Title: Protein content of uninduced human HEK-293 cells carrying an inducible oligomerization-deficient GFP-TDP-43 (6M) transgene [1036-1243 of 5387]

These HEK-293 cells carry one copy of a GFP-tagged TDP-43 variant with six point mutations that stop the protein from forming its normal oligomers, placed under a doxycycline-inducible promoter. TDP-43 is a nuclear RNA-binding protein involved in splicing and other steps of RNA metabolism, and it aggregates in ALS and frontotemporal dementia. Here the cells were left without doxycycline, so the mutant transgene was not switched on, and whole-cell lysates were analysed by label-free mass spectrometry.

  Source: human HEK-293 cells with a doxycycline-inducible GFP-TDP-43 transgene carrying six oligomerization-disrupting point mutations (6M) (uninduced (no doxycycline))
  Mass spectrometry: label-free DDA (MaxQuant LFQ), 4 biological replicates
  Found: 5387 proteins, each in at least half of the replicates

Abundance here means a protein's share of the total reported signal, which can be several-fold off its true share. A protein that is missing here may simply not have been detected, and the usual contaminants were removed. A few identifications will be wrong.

Replication protein A 70 kDa DNA-binding subunit (RPA1) [P27694]: 0.015%; SEC23-interacting protein (SEC23IP) [Q9Y6Y8]: 0.015%; Ribosomal RNA processing protein 1 homolog A (RRP1) [P56182]: 0.015%; Structural maintenance of chromosomes flexible hinge domain-containing protein 1 (SMCHD1) [A6NHR9]: 0.015%; Cleavage and polyadenylation specificity factor subunit 6 (CPSF6) [Q16630]: 0.015%; Glutamine--fructose-6-phosphate aminotransferase [isomerizing] 1 (GFPT1) [Q06210]: 0.015%; PDZ and LIM domain protein 5 (PDLIM5) [Q96HC4]: 0.015%; Beta-2-microglobulin (B2M) [P61769]: 0.015%; Superoxide dismutase [Mn], mitochondrial (SOD2) [P04179]: 0.015%.
dCTP pyrophosphatase 1 (DCTPP1) [Q9H773]: 0.015%; E3 ubiquitin-protein ligase UHRF1 (UHRF1) [Q96T88]: 0.015%; MYG1 exonuclease (MYG1) [Q9HB07]: 0.015%; Cytoplasmic dynein 1 light intermediate chain 1 (DYNC1LI1) [Q9Y6G9]: 0.015%; Integrin beta-1 (ITGB1) [P05556]: 0.015%; Ras-related protein Rab-14 (RAB14) [P61106]: 0.015%; Eukaryotic translation initiation factor 4 gamma 3 (EIF4G3) [O43432]: 0.015%; Alcohol dehydrogenase class-3 (ADH5) [P11766]: 0.015%; Ubiquitin carboxyl-terminal hydrolase 39 (USP39) [Q53GS9]: 0.015%.
ATP-dependent clpX-like chaperone, mitochondrial (CLPX) [O76031]: 0.015%; Growth factor receptor-bound protein 2 (GRB2) [P62993]: 0.015%; Pescadillo homolog (PES1) [O00541]: 0.015%; Gem-associated protein 5 (GEMIN5) [Q8TEQ6]: 0.015%; Lymphoid-specific helicase (HELLS) [Q9NRZ9]: 0.015%; Elongator complex protein 1 (ELP1) [O95163]: 0.015%; Metastasis-associated protein MTA2 (MTA2) [O94776]: 0.015%; Carboxypeptidase D (CPD) [O75976]: 0.015%; Mitochondrial-processing peptidase subunit alpha (PMPCA) [Q10713]: 0.014%.
RNA-binding protein 10 (RBM10) [P98175]: 0.014%; Nuclear pore complex protein Nup153 (NUP153) [P49790]: 0.014%; Mesencephalic astrocyte-derived neurotrophic factor (MANF) [P55145]: 0.014%; RNA-binding protein 3 (RBM3) [P98179]: 0.014%; Ubiquitin carboxyl-terminal hydrolase isozyme L5 (UCHL5) [Q9Y5K5]: 0.014%; UMP-CMP kinase (CMPK1) [P30085]: 0.014%; Ataxin-10 (ATXN10) [Q9UBB4]: 0.014%; Electrogenic aspartate/glutamate antiporter SLC25A13, mitochondrial (SLC25A13) [Q9UJS0]: 0.014%; Endophilin-A2 (SH3GL1) [Q99961]: 0.014%.
U1 small nuclear ribonucleoprotein C (SNRPC) [P09234]: 0.014%; Core histone macro-H2A.2 (MACROH2A2) [Q9P0M6]: 0.014%; RNA-binding protein 26 (RBM26) [Q5T8P6]: 0.014%; N-acetylneuraminate-9-phosphate synthase (NANS) [Q9NR45]: 0.014%; Peptidyl-prolyl cis-trans isomerase NIMA-interacting 1 (PIN1) [Q13526]: 0.014%; 26S proteasome non-ATPase regulatory subunit 8 (PSMD8) [P48556]: 0.014%; SWI/SNF complex subunit SMARCC1 (SMARCC1) [Q92922]: 0.014%; Low molecular weight phosphotyrosine protein phosphatase (ACP1) [P24666]: 0.014%; Dihydrolipoyllysine-residue succinyltransferase component of 2-oxoglutarate dehydrogenase complex, mitochondrial (DLST) [P36957]: 0.014%.
Importin-7 (IPO7) [O95373]: 0.014%; Adenosine 5'-monophosphoramidase HINT2 (HINT2) [Q9BX68]: 0.014%; ATP synthase F(1) complex subunit gamma, mitochondrial (ATP5F1C) [P36542]: 0.014%; DNA polymerase alpha catalytic subunit (POLA1) [P09884]: 0.014%; Small ribosomal subunit protein mS27 (MRPS27) [Q92552]: 0.014%; High mobility group protein B3 (HMGB3) [O15347]: 0.014%; Unconventional myosin-Ib (MYO1B) [O43795]: 0.014%; Xaa-Pro dipeptidase (PEPD) [P12955]: 0.014%; Large ribosomal subunit protein mL37 (MRPL37) [Q9BZE1]: 0.014%.
Midasin (MDN1) [Q9NU22]: 0.014%; Calponin-3 (CNN3) [Q15417]: 0.014%; Tricarboxylate transport protein, mitochondrial (SLC25A1) [P53007]: 0.014%; Nucleolar GTP-binding protein 2 (GNL2) [Q13823]: 0.014%; Serine--tRNA ligase, mitochondrial (SARS2) [Q9NP81]: 0.014%; 2',5'-phosphodiesterase 12 (PDE12) [Q6L8Q7]: 0.014%; Cofilin-2 (CFL2) [Q9Y281]: 0.014%; SWI/SNF-related matrix-associated actin-dependent regulator of chromatin subfamily A member 4 (SMARCA4) [P51532]: 0.014%; Signal peptide peptidase (HM13) [Q8TCT9]: 0.014%.
Astrocytic phosphoprotein PEA-15 (PEA15) [Q15121]: 0.014%; Polymerase delta-interacting protein 3 (POLDIP3) [Q9BY77]: 0.014%; Peptidyl-prolyl cis-trans isomerase-like 4 (PPIL4) [Q8WUA2]: 0.014%; Glycogen debranching enzyme (AGL) [P35573]: 0.014%; V-type proton ATPase catalytic subunit A (ATP6V1A) [P38606]: 0.014%; ATP-dependent RNA helicase DDX24 (DDX24) [Q9GZR7]: 0.014%; Inosine-5'-monophosphate dehydrogenase 1 (IMPDH1) [P20839]: 0.014%; Vesicle-trafficking protein SEC22b (SEC22B) [O75396]: 0.014%; Flavin reductase (NADPH) (BLVRB) [P30043]: 0.014%.
COP9 signalosome complex subunit 1 (GPS1) [Q13098]: 0.014%; Enhancer of mRNA-decapping protein 3 (EDC3) [Q96F86]: 0.014%; Chromosome-associated kinesin KIF4A (KIF4A) [O95239]: 0.014%; Phosphoacetylglucosamine mutase (PGM3) [O95394]: 0.014%; Nuclear pore complex protein Nup50 (NUP50) [Q9UKX7]: 0.013%; Shootin-1 (SHTN1) [A0MZ66]: 0.013%; Protein ERGIC-53 (LMAN1) [P49257]: 0.013%; Desmoglein-2 (DSG2) [Q14126]: 0.013%; Small nuclear ribonucleoprotein Sm D3 (SNRPD3) [P62318]: 0.013%.
RNA polymerase II-associated factor 1 homolog (PAF1) [Q8N7H5]: 0.013%; Deoxynucleoside triphosphate triphosphohydrolase SAMHD1 (SAMHD1) [Q9Y3Z3]: 0.013%; DnaJ homolog subfamily C member 2 (DNAJC2) [Q99543]: 0.013%; Tropomodulin-3 (TMOD3) [Q9NYL9]: 0.013%; Small ribosomal subunit protein mS29 (DAP3) [P51398]: 0.013%; Clathrin light chain B (CLTB) [P09497]: 0.013%; Tetratricopeptide repeat protein 1 (TTC1) [Q99614]: 0.013%; Targeting protein for Xklp2 (TPX2) [Q9ULW0]: 0.013%; Regulation of nuclear pre-mRNA domain-containing protein 1B (RPRD1B) [Q9NQG5]: 0.013%.
6-phosphogluconolactonase (PGLS) [O95336]: 0.013%; Synapse-associated protein 1 (SYAP1) [Q96A49]: 0.013%; Bystin (BYSL) [Q13895]: 0.013%; Large ribosomal subunit protein uL13m (MRPL13) [Q9BYD1]: 0.013%; Acylglycerol kinase, mitochondrial (AGK) [Q53H12]: 0.013%; Importin subunit alpha-4 (KPNA3) [O00505]: 0.013%; Bromodomain-containing protein 4 (BRD4) [O60885]: 0.013%; Splicing factor 45 (RBM17) [Q96I25]: 0.013%; Probable ATP-dependent RNA helicase DDX56 (DDX56) [Q9NY93]: 0.013%.
RNA-binding protein FXR1 (FXR1) [P51114]: 0.013%; E3 ubiquitin-protein ligase UBR4 (UBR4) [Q5T4S7]: 0.013%; Cleavage and polyadenylation specificity factor subunit 5 (NUDT21) [O43809]: 0.013%; Prolyl 4-hydroxylase subunit alpha-1 (P4HA1) [P13674]: 0.013%; Aminoacyl tRNA synthase complex-interacting multifunctional protein 2 (AIMP2) [Q13155]: 0.013%; Plastin-2 (LCP1) [P13796]: 0.013%; Cytochrome b5 type B (CYB5B) [O43169]: 0.013%; Ras-related protein Rab-2A (RAB2A) [P61019]: 0.013%; NADH dehydrogenase [ubiquinone] 1 alpha subcomplex subunit 8 (NDUFA8) [P51970]: 0.013%.
c-Myc-binding protein (MYCBP) [Q99417]: 0.013%; (E3-independent) E2 ubiquitin-conjugating enzyme (UBE2O) [Q9C0C9]: 0.013%; Succinate--CoA ligase [GDP-forming] subunit beta, mitochondrial (SUCLG2) [Q96I99]: 0.013%; Spartin (SPART) [Q8N0X7]: 0.013%; Bifunctional methylenetetrahydrofolate dehydrogenase/cyclohydrolase, mitochondrial (MTHFD2) [P13995]: 0.013%; Small ribosomal subunit protein eS10 (RPS10/RPS10P5) [P46783]: 0.013%; Signal recognition particle receptor subunit alpha (SRPRA) [P08240]: 0.013%; Nuclear pore complex protein Nup205 (NUP205) [Q92621]: 0.013%; TP53-binding protein 1 (TP53BP1) [Q12888]: 0.013%.
E3 ubiquitin-protein ligase BRE1B (RNF40) [O75150]: 0.013%; Probable ATP-dependent RNA helicase DDX47 (DDX47) [Q9H0S4]: 0.013%; HEAT repeat-containing protein 1 (HEATR1) [Q9H583]: 0.013%; Crooked neck-like protein 1 (CRNKL1) [Q9BZJ0]: 0.013%; Nucleobindin-1 (NUCB1) [Q02818]: 0.013%; Cullin-1 (CUL1) [Q13616]: 0.013%; Polymerase delta-interacting protein 2 (POLDIP2) [Q9Y2S7]: 0.013%; Calpain small subunit 1 (CAPNS1) [P04632]: 0.013%; U4/U6.U5 tri-snRNP-associated protein 1 (SART1) [O43290]: 0.013%.
Protein CDV3 homolog (CDV3) [Q9UKY7]: 0.013%; Calpain-2 catalytic subunit (CAPN2) [P17655]: 0.013%; Serine hydroxymethyltransferase, cytosolic (SHMT1) [P34896]: 0.013%; Peptidyl-prolyl cis-trans isomerase D (PPID) [Q08752]: 0.013%; Ribosomal protein eL42-like (RPL36AL) [Q969Q0]: 0.013%; Probable ATP-dependent RNA helicase DDX20 (DDX20) [Q9UHI6]: 0.013%; Medium-chain specific acyl-CoA dehydrogenase, mitochondrial (ACADM) [P11310]: 0.013%; Zinc finger CCCH-type antiviral protein 1 (ZC3HAV1) [Q7Z2W4]: 0.013%; Signal recognition particle subunit SRP68 (SRP68) [Q9UHB9]: 0.013%.
Small ribosomal subunit protein mS39 (PTCD3) [Q96EY7]: 0.013%; Ribosome biogenesis protein BMS1 homolog (BMS1) [Q14692]: 0.013%; AH receptor-interacting protein (AIP) [O00170]: 0.013%; ATPase GET3 (GET3) [O43681]: 0.013%; Transformer-2 protein homolog beta (TRA2B) [P62995]: 0.013%; Serine/threonine-protein phosphatase 5 (PPP5C) [P53041]: 0.013%; Nucleoplasmin-3 (NPM3) [O75607]: 0.013%; AP-3 complex subunit delta-1 (AP3D1) [O14617]: 0.013%; Nardilysin (NRDC) [O43847]: 0.013%.
Exportin-7 (XPO7) [Q9UIA9]: 0.012%; Oxysterol-binding protein-related protein 8 (OSBPL8) [Q9BZF1]: 0.012%; Catalase (CAT) [P04040]: 0.012%; Mitochondrial-processing peptidase subunit beta (PMPCB) [O75439]: 0.012%; Protein FAM98B (FAM98B) [Q52LJ0]: 0.012%; Elongation factor Ts, mitochondrial (TSFM) [P43897]: 0.012%; 45 kDa calcium-binding protein (SDF4) [Q9BRK5]: 0.012%; CAAX prenyl protease 1 homolog (ZMPSTE24) [O75844]: 0.012%; Platelet-activating factor acetylhydrolase IB subunit alpha1 (PAFAH1B3) [Q15102]: 0.012%.
Laminin subunit beta-1 (LAMB1) [P07942]: 0.012%; Vacuolar protein sorting-associated protein 26A (VPS26A) [O75436]: 0.012%; Nuclear pore complex protein Nup107 (NUP107) [P57740]: 0.012%; Hydroxyacyl-coenzyme A dehydrogenase, mitochondrial (HADH) [Q16836]: 0.012%; Intron Large complex component GCFC2 (GCFC2) [P16383]: 0.012%; Fanconi anemia group I protein (FANCI) [Q9NVI1]: 0.012%; Eukaryotic peptide chain release factor GTP-binding subunit ERF3A (GSPT1) [P15170]: 0.012%; Thimet oligopeptidase (THOP1) [P52888]: 0.012%; MICOS complex subunit MIC19 (CHCHD3) [Q9NX63]: 0.012%.
WD40 repeat-containing protein SMU1 (SMU1) [Q2TAY7]: 0.012%; Heme oxygenase 2 (HMOX2) [P30519]: 0.012%; General transcription factor IIF subunit 2 (GTF2F2) [P13984]: 0.012%; TIP41-like protein (TIPRL) [O75663]: 0.012%; Squalene synthase (FDFT1) [P37268]: 0.012%; Helicase MOV-10 (MOV10) [Q9HCE1]: 0.012%; Translocon-associated protein subunit alpha (SSR1) [P43307]: 0.012%; Signal transducer and activator of transcription 1-alpha/beta (STAT1) [P42224]: 0.012%; COP9 signalosome complex subunit 5 (COPS5) [Q92905]: 0.012%.
RNA-binding protein NOB1 (NOB1) [Q9ULX3]: 0.012%; DNA primase small subunit (PRIM1) [P49642]: 0.012%; Ubiquitin carboxyl-terminal hydrolase isozyme L3 (UCHL3) [P15374]: 0.012%; DnaJ homolog subfamily B member 11 (DNAJB11) [Q9UBS4]: 0.012%; PAT complex subunit CCDC47 (CCDC47) [Q96A33]: 0.012%; Nuclear pore membrane glycoprotein 210 (NUP210) [Q8TEM1]: 0.012%; Afadin (AFDN) [P55196]: 0.012%; Ribosomal protein uL30-like (RPL7L1) [Q6DKI1]: 0.012%; Quinone oxidoreductase (CRYZ) [Q08257]: 0.012%.
Kinesin-like protein KIF2A (KIF2A) [O00139]: 0.012%; Inosine triphosphate pyrophosphatase (ITPA) [Q9BY32]: 0.012%; Calcium-regulated heat-stable protein 1 (CARHSP1) [Q9Y2V2]: 0.012%; Spliceosome associated factor 3, U4/U6 recycling protein (SART3) [Q15020]: 0.012%; Signal recognition particle subunit SRP72 (SRP72) [O76094]: 0.012%; Transducin beta-like protein 3 (TBL3) [Q12788]: 0.012%; Periodic tryptophan protein 1 homolog (PWP1) [Q13610]: 0.012%; Angio-associated migratory cell protein (AAMP) [Q13685]: 0.012%; Pleiotropic regulator 1 (PLRG1) [O43660]: 0.012%.
KIF-binding protein (KIFBP) [Q96EK5]: 0.012%; NADP-dependent malic enzyme (ME1) [P48163]: 0.012%; Rac GTPase-activating protein 1 (RACGAP1) [Q9H0H5]: 0.012%; 26S proteasome non-ATPase regulatory subunit 14 (PSMD14) [O00487]: 0.012%; Histone-lysine N-methyltransferase NSD3 (NSD3) [Q9BZ95]: 0.012%; Junction plakoglobin (JUP) [P14923]: 0.012%; Annexin A7 (ANXA7) [P20073]: 0.012%; Polyribonucleotide nucleotidyltransferase 1, mitochondrial (PNPT1) [Q8TCS8]: 0.012%; Small ribosomal subunit protein mS31 (MRPS31) [Q92665]: 0.012%.
Nuclear pore complex protein Nup98-Nup96 (NUP98) [P52948]: 0.012%; Adipose-secreted signaling protein (ADISSP) [Q9GZN8]: 0.012%; Glia maturation factor beta (GMFB) [P60983]: 0.012%; Sulfotransferase 1A1 (SULT1A1/SULT1A2) [P50225]: 0.012%; Protein scribble homolog (SCRIB) [Q14160]: 0.012%; Sec1 family domain-containing protein 1 (SCFD1) [Q8WVM8]: 0.012%; 1-phosphatidylinositol 4,5-bisphosphate phosphodiesterase gamma-1 (PLCG1) [P19174]: 0.012%; Non-selective voltage-gated ion channel VDAC3 (VDAC3) [Q9Y277]: 0.012%; SRA stem-loop-interacting RNA-binding protein, mitochondrial (SLIRP) [Q9GZT3]: 0.012%.
Kinetochore protein NDC80 homolog (NDC80) [O14777]: 0.012%.